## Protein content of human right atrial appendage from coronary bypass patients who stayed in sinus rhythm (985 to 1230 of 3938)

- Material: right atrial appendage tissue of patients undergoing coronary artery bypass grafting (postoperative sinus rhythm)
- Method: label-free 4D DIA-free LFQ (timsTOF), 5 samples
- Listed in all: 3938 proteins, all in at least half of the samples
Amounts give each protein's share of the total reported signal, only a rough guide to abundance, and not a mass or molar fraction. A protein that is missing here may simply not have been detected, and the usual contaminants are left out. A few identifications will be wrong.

| symbol | name | share (%) |
| --- | --- | --- |
| SRP14 | Signal recognition particle 14 kDa protein | 0.014 |
| CAPN2 | Calpain-2 catalytic subunit | 0.014 |
| CAPZA1 | F-actin-capping protein subunit alpha-1 | 0.014 |
| DYSF | Dysferlin | 0.014 |
| MMUT | Methylmalonyl-CoA mutase, mitochondrial | 0.014 |
| EMILIN2 | EMILIN-2 | 0.014 |
| MYLK | Myosin light chain kinase, smooth muscle | 0.014 |
| AGK | Acylglycerol kinase, mitochondrial | 0.014 |
| PSMA4 | Proteasome subunit alpha type-4 | 0.014 |
| CLIC4 | Chloride intracellular channel protein 4 | 0.014 |
| ACTR2 | Actin-related protein 2 | 0.014 |
| TATDN1 | Deoxyribonuclease TATDN1 | 0.014 |
| RPS16 | Small ribosomal subunit protein uS9 | 0.014 |
| TMT1B | Thiol S-methyltransferase TMT1B | 0.014 |
| XRCC6 | X-ray repair cross-complementing protein 6 | 0.013 |
| TIMM9 | Mitochondrial import inner membrane translocase subunit Tim9 | 0.013 |
| NDUFA7 | NADH dehydrogenase [ubiquinone] 1 alpha subcomplex subunit 7 | 0.013 |
| CACNA2D2 | Voltage-dependent calcium channel subunit alpha-2/delta-2 | 0.013 |
| PSMC1 | 26S proteasome regulatory subunit 4 | 0.013 |
| RPL3 | Large ribosomal subunit protein uL3 | 0.013 |
| TRAPPC8 | Trafficking protein particle complex subunit 8 | 0.013 |
| KPNB1 | Importin subunit beta-1 | 0.013 |
| RPL8 | Large ribosomal subunit protein uL2 | 0.013 |
| CC2D1A | Coiled-coil and C2 domain-containing protein 1A | 0.013 |
| ITGA7 | Integrin alpha-7 | 0.013 |
| CPNE3 | Copine-3 | 0.013 |
| TPT1 | Translationally-controlled tumor protein | 0.013 |
| ENO2 | Gamma-enolase | 0.013 |
| HECTD4 | Probable E3 ubiquitin-protein ligase HECTD4 | 0.013 |
| RPL11 | Large ribosomal subunit protein uL5 | 0.013 |
| BCAT2 | Branched-chain-amino-acid aminotransferase, mitochondrial | 0.013 |
| RABEP1 | Rab GTPase-binding effector protein 1 | 0.013 |
| HEBP2 | Heme-binding protein 2 | 0.013 |
| YWHAH | 14-3-3 protein eta | 0.013 |
| CTNNA3 | Catenin alpha-3 | 0.013 |
| PSMD6 | 26S proteasome non-ATPase regulatory subunit 6 | 0.013 |
| TBC1D23 | TBC1 domain family member 23 | 0.013 |
| DCXR | L-xylulose reductase | 0.013 |
| BCKDHA | 2-oxoisovalerate dehydrogenase subunit alpha, mitochondrial | 0.013 |
| TMED10 | Transmembrane emp24 domain-containing protein 10 | 0.013 |
| DAD1 | Dolichyl-diphosphooligosaccharide--protein glycosyltransferase subunit DAD1 | 0.013 |
| NACA | Nascent polypeptide-associated complex subunit alpha, muscle-specific form | 0.013 |
| RPL23 | Large ribosomal subunit protein uL14 | 0.013 |
| TACO1 | Translational activator of cytochrome c oxidase 1 | 0.013 |
| TCP1 | T-complex protein 1 subunit alpha | 0.013 |
| RAI14 | Ankycorbin | 0.013 |
| RPS3A | Small ribosomal subunit protein eS1 | 0.013 |
| IGKV3-15 | Immunoglobulin kappa variable 3-15 | 0.013 |
| FECH | Ferrochelatase, mitochondrial | 0.013 |
| TSPO | Translocator protein | 0.013 |
| RPS6 | Small ribosomal subunit protein eS6 | 0.013 |
| CKAP4 | Cytoskeleton-associated protein 4 | 0.013 |
| IGKV3D-11/IGKV3-11 | Immunoglobulin kappa variable 3D-11 | 0.013 |
| MVP | Major vault protein | 0.013 |
| SLC35E1 | Solute carrier family 35 member E1 | 0.013 |
| CBX3 | Chromobox protein homolog 3 | 0.013 |
| TAX1BP3 | Tax1-binding protein 3 | 0.013 |
| C4BPA | C4b-binding protein alpha chain | 0.013 |
| NUTF2 | Nuclear transport factor 2 | 0.013 |
| STX7 | Syntaxin-7 | 0.013 |
| RPS4X | Small ribosomal subunit protein eS4, X isoform | 0.013 |
| ERLIN2 | Erlin-2 | 0.013 |
| PRKAA2 | 5'-AMP-activated protein kinase catalytic subunit alpha-2 | 0.013 |
| IDH1 | Isocitrate dehydrogenase [NADP] cytoplasmic | 0.013 |
| PPA1 | Inorganic pyrophosphatase | 0.013 |
| DUSP3 | Dual specificity protein phosphatase 3 | 0.013 |
| PSMC6 | 26S proteasome regulatory subunit 10B | 0.013 |
| SDR39U1 | Epimerase family protein SDR39U1 | 0.013 |
| TPPP3 | Tubulin polymerization-promoting protein family member 3 | 0.013 |
| CTNNA1 | Catenin alpha-1 | 0.012 |
| CYB5A | Cytochrome b5 | 0.012 |
| TPM2 | Tropomyosin beta chain | 0.012 |
| PSMD1 | 26S proteasome non-ATPase regulatory subunit 1 | 0.012 |
| TIMM13 | Mitochondrial import inner membrane translocase subunit Tim13 | 0.012 |
| RIGI | Antiviral innate immune response receptor RIG-I | 0.012 |
| PAFAH1B1 | Platelet-activating factor acetylhydrolase IB subunit beta | 0.012 |
| CDC42BPB | Serine/threonine-protein kinase MRCK beta | 0.012 |
| RPS20 | Small ribosomal subunit protein uS10 | 0.012 |
| SLC2A4 | Solute carrier family 2, facilitated glucose transporter member 4 | 0.012 |
| CIRBP | Cold-inducible RNA-binding protein | 0.012 |
| ILF2 | Interleukin enhancer-binding factor 2 | 0.012 |
| STOML2 | Stomatin-like protein 2, mitochondrial | 0.012 |
| MTARC2 | Mitochondrial amidoxime reducing component 2 | 0.012 |
| RPS24 | Small ribosomal subunit protein eS24 | 0.012 |
| DDX1 | ATP-dependent RNA helicase DDX1 | 0.012 |
| PITRM1 | Presequence protease, mitochondrial | 0.012 |
| SGCE | Epsilon-sarcoglycan | 0.012 |
| GPX4 | Phospholipid hydroperoxide glutathione peroxidase GPX4 | 0.012 |
| RAB10 | Ras-related protein Rab-10 | 0.012 |
| FKBP3 | Peptidyl-prolyl cis-trans isomerase FKBP3 | 0.012 |
| SLC25A24 | Mitochondrial adenyl nucleotide antiporter SLC25A24 | 0.012 |
| NIPSNAP3A | Protein NipSnap homolog 3A | 0.012 |
| BST1 | ADP-ribosyl cyclase/cyclic ADP-ribose hydrolase 2 | 0.012 |
| ABAT | 4-aminobutyrate aminotransferase, mitochondrial | 0.012 |
| TPD52L2 | Tumor protein D54 | 0.012 |
| RPS18 | Small ribosomal subunit protein uS13 | 0.012 |
| SYNCRIP | Heterogeneous nuclear ribonucleoprotein Q | 0.012 |
| MT-ND2 | NADH-ubiquinone oxidoreductase chain 2 | 0.012 |
| DDX39B | Spliceosome RNA helicase DDX39B | 0.012 |
| ADD3 | Gamma-adducin | 0.012 |
| RPS9 | Small ribosomal subunit protein uS4 | 0.012 |
| TMED2 | Transmembrane emp24 domain-containing protein 2 | 0.012 |
| RPL27A | Large ribosomal subunit protein uL15 | 0.012 |
| PDCD6IP | Programmed cell death 6-interacting protein | 0.012 |
| TOMM70 | Mitochondrial import receptor subunit TOM70 | 0.012 |
| SLC16A1 | Monocarboxylate transporter 1 | 0.012 |
| EIF1B | Eukaryotic translation initiation factor 1b | 0.012 |
| ITIH4 | Inter-alpha-trypsin inhibitor heavy chain H4 | 0.012 |
| TJP1 | Tight junction protein 1 | 0.012 |
| COX7A2L | Cytochrome c oxidase subunit 7A2-like, mitochondrial | 0.012 |
| SND1 | Staphylococcal nuclease domain-containing protein 1 | 0.012 |
| HSPA4 | Heat shock 70 kDa protein 4 | 0.012 |
| STOM | Stomatin | 0.012 |
| PGRMC1 | Membrane-associated progesterone receptor component 1 | 0.012 |
| NUBPL | Iron-sulfur cluster transfer protein NUBPL | 0.012 |
| YBX3 | Y-box-binding protein 3 | 0.012 |
| LETM1 | Mitochondrial proton/calcium exchanger protein | 0.012 |
| ERH | Enhancer of rudimentary homolog | 0.012 |
| SYNPO | Synaptopodin | 0.012 |
| LTBP1 | Latent-transforming growth factor beta-binding protein 1 | 0.012 |
| SIAE | Sialate O-acetylesterase | 0.012 |
| CMC1 | COX assembly mitochondrial protein homolog | 0.012 |
| VARS1 | Valine--tRNA ligase | 0.012 |
| SIRT5 | NAD-dependent protein deacylase sirtuin-5, mitochondrial | 0.012 |
| PSMD12 | 26S proteasome non-ATPase regulatory subunit 12 | 0.012 |
| BDH1 | D-beta-hydroxybutyrate dehydrogenase, mitochondrial | 0.012 |
| COX20 | Cytochrome c oxidase assembly protein COX20, mitochondrial | 0.012 |
| CMBL | Carboxymethylenebutenolidase homolog | 0.012 |
| ACP1 | Low molecular weight phosphotyrosine protein phosphatase | 0.012 |
| OTUB1 | Ubiquitin thioesterase OTUB1 | 0.012 |
| IGHA2 | Immunoglobulin heavy constant alpha 2 | 0.011 |
| KHDRBS1 | KH domain-containing, RNA-binding, signal transduction-associated protein 1 | 0.011 |
| ANK2 | Ankyrin-2 | 0.011 |
| TIMM8A | Mitochondrial import inner membrane translocase subunit Tim8 A | 0.011 |
| RALB | Ras-related protein Ral-B | 0.011 |
| SPR | Sepiapterin reductase | 0.011 |
| NARS1 | Asparagine--tRNA ligase, cytoplasmic | 0.011 |
| TXNRD1 | Thioredoxin reductase 1, cytoplasmic | 0.011 |
| IQGAP1 | Ras GTPase-activating-like protein IQGAP1 | 0.011 |
| RPL32 | Large ribosomal subunit protein eL32 | 0.011 |
| PSMA3 | Proteasome subunit alpha type-3 | 0.011 |
| TOMM40 | Mitochondrial import receptor subunit TOM40 homolog | 0.011 |
| TXNDC5 | Thioredoxin domain-containing protein 5 | 0.011 |
| UBE2V1 | Ubiquitin-conjugating enzyme E2 variant 1 | 0.011 |
| LAP3 | Cytosol aminopeptidase | 0.011 |
| PRKAR2B | cAMP-dependent protein kinase type II-beta regulatory subunit | 0.011 |
| SPTB | Spectrin beta chain, erythrocytic | 0.011 |
| CNDP2 | Cytosolic non-specific dipeptidase | 0.011 |
| MRE11 | Double-strand break repair protein MRE11 | 0.011 |
| CD99 | CD99 antigen | 0.011 |
| SLC44A2 | Choline transporter-like protein 2 | 0.011 |
| POPDC2 | Popeye domain-containing protein 2 | 0.011 |
| COMT | Catechol O-methyltransferase | 0.011 |
| ILF3 | Interleukin enhancer-binding factor 3 | 0.011 |
| SRP9 | Signal recognition particle 9 kDa protein | 0.011 |
| HNRNPUL2 | Heterogeneous nuclear ribonucleoprotein U-like protein 2 | 0.011 |
| NAPA | Alpha-soluble NSF attachment protein | 0.011 |
| RAC1/RAC3 | Ras-related C3 botulinum toxin substrate 1 | 0.011 |
| RTCB | RNA-splicing ligase RtcB homolog | 0.011 |
| HLA-B | HLA class I histocompatibility antigen, B alpha chain | 0.011 |
| VPS45 | Vacuolar protein sorting-associated protein 45 | 0.011 |
| PAFAH1B2 | Platelet-activating factor acetylhydrolase IB subunit alpha2 | 0.011 |
| PA2G4 | Proliferation-associated protein 2G4 | 0.011 |
| DNAJC11 | DnaJ homolog subfamily C member 11 | 0.011 |
| DNAJA2 | DnaJ homolog subfamily A member 2 | 0.011 |
| TMEM256 | Transmembrane protein 256 | 0.011 |
| LIMS1 | LIM and senescent cell antigen-like-containing domain protein 1 | 0.011 |
| HMGB1 | High mobility group protein B1 | 0.011 |
| C7 | Complement component C7 | 0.011 |
| RPL17 | Large ribosomal subunit protein uL22 | 0.011 |
| SERPINF1 | Pigment epithelium-derived factor | 0.011 |
| NIT2 | Omega-amidase NIT2 | 0.011 |
| SET/SETSIP | Protein SET | 0.011 |
| WFS1 | Wolframin | 0.011 |
| PURA | Transcriptional activator protein Pur-alpha | 0.011 |
| TECR | Very-long-chain enoyl-CoA reductase | 0.011 |
| PSMD13 | 26S proteasome non-ATPase regulatory subunit 13 | 0.011 |
| XRCC5 | X-ray repair cross-complementing protein 5 | 0.011 |
| SUOX | Sulfite oxidase, mitochondrial | 0.011 |
| RAB21 | Ras-related protein Rab-21 | 0.011 |
| ECHDC3 | Enoyl-CoA hydratase domain-containing protein 3, mitochondrial | 0.011 |
| PFKL | ATP-dependent 6-phosphofructokinase, liver type | 0.011 |
| MAPRE1 | Microtubule-associated protein RP/EB family member 1 | 0.011 |
| KCTD12 | BTB/POZ domain-containing protein KCTD12 | 0.011 |
| TALDO1 | Transaldolase | 0.011 |
| NUMA1 | Nuclear mitotic apparatus protein 1 | 0.011 |
| VPS29 | Vacuolar protein sorting-associated protein 29 | 0.011 |
| SFXN1 | Sideroflexin-1 | 0.011 |
| GLIPR2 | Golgi-associated plant pathogenesis-related protein 1 | 0.011 |
| SRSF2/SRSF8 | Serine/arginine-rich splicing factor 2 | 0.011 |
| ACSS1 | Acetyl-coenzyme A synthetase 2-like, mitochondrial | 0.011 |
| FERMT2 | Fermitin family homolog 2 | 0.011 |
| DDX17 | Probable ATP-dependent RNA helicase DDX17 | 0.011 |
| NFS1 | Cysteine desulfurase | 0.011 |
| ERLEC1 | Endoplasmic reticulum lectin 1 | 0.011 |
| RPS21 | Small ribosomal subunit protein eS21 | 0.011 |
| CLEC3B | Tetranectin | 0.011 |
| HNRNPL | Heterogeneous nuclear ribonucleoprotein L | 0.01 |
| SYNE1 | Nesprin-1 | 0.01 |
| S100A8 | Protein S100-A8 | 0.01 |
| PGD | 6-phosphogluconate dehydrogenase, decarboxylating | 0.01 |
| CPA3 | Mast cell carboxypeptidase A | 0.01 |
| SSR4 | Translocon-associated protein subunit delta | 0.01 |
| MLEC | Malectin | 0.01 |
| STT3B | Dolichyl-diphosphooligosaccharide--protein glycosyltransferase subunit STT3B | 0.01 |
| LRRC47 | Leucine-rich repeat-containing protein 47 | 0.01 |
| NIPSNAP1 | Protein NipSnap homolog 1 | 0.01 |
| SNRPD2 | Small nuclear ribonucleoprotein Sm D2 | 0.01 |
| TMLHE | Trimethyllysine dioxygenase, mitochondrial | 0.01 |
| DHX9 | ATP-dependent RNA helicase A | 0.01 |
| AGRN | Agrin | 0.01 |
| GGT5 | Glutathione hydrolase 5 proenzyme | 0.01 |
| RUVBL1 | RuvB-like 1 | 0.01 |
| SVIL | Supervillin | 0.01 |
| ATP1B3 | Sodium/potassium-transporting ATPase subunit beta-3 | 0.01 |
| ALAD | Delta-aminolevulinic acid dehydratase | 0.01 |
| LDHD | Probable D-lactate dehydrogenase, mitochondrial | 0.01 |
| DAP3 | Small ribosomal subunit protein mS29 | 0.01 |
| ESYT1 | Extended synaptotagmin-1 | 0.01 |
| CD34 | Hematopoietic progenitor cell antigen CD34 | 0.01 |
| KARS1 | Lysine--tRNA ligase | 0.01 |
| RAB14 | Ras-related protein Rab-14 | 0.01 |
| PDK1 | [Pyruvate dehydrogenase (acetyl-transferring)] kinase isozyme 1, mitochondrial | 0.01 |
| ATP1A2 | Sodium/potassium-transporting ATPase subunit alpha-2 | 0.01 |
| TMED7 | Transmembrane emp24 domain-containing protein 7 | 0.01 |
| COQ6 | Ubiquinone biosynthesis monooxygenase COQ6, mitochondrial | 0.01 |
| ARPC1A | Actin-related protein 2/3 complex subunit 1A | 0.01 |
| GRPEL1 | GrpE protein homolog 1, mitochondrial | 0.01 |
| DDB1 | DNA damage-binding protein 1 | 0.01 |
| MYOZ1 | Myozenin-1 | 0.01 |
| HP1BP3 | Heterochromatin protein 1-binding protein 3 | 0.01 |
| UBE4B | Ubiquitin conjugation factor E4 B | 0.01 |
| SCCPDH | Saccharopine dehydrogenase-like oxidoreductase | 0.01 |
| XIRP2 | Xin actin-binding repeat-containing protein 2 | 0.01 |
| PNKD | Probable thioesterase PNKD | 0.01 |
| SLIRP | SRA stem-loop-interacting RNA-binding protein, mitochondrial | 0.01 |
| LAMTOR3 | Ragulator complex protein LAMTOR3 | 0.01 |
| CST3 | Cystatin-C | 0.0099 |
| MRPS7 | Small ribosomal subunit protein uS7m | 0.0099 |
| PABPC4 | Polyadenylate-binding protein 4 | 0.0099 |
| PTPN11 | Tyrosine-protein phosphatase non-receptor type 11 | 0.0099 |
| IGHV1-46/IGHV1-8/IGHV1-3/… | Immunoglobulin heavy variable 1-46 | 0.0099 |
| PCOLCE | Procollagen C-endopeptidase enhancer 1 | 0.0099 |
| GBE1 | 1,4-alpha-glucan-branching enzyme | 0.0099 |
| HNRNPF | Heterogeneous nuclear ribonucleoprotein F | 0.0099 |
| ME1 | NADP-dependent malic enzyme | 0.0099 |